== Danio rerio sar1b (small monomeric GTPase) ==

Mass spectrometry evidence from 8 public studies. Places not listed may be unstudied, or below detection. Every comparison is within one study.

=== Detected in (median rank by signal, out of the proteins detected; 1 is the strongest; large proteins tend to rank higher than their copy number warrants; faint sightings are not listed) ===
liver  no. 490 of 5200 (1 study)
PAC2 cells  no. 710 of 6400 (1 study)
eye  no. 710 of 2700 (1 study)
testis  no. 520 of 1100 (1 study)
embryo  no. 1300 of 3800 (1 study)
endothelial cells  no. 940 of 2000 (1 study)
sperm  no. 1500 of 4700 (1 study)
larval trunk  no. 2100 of 5700 (1 study)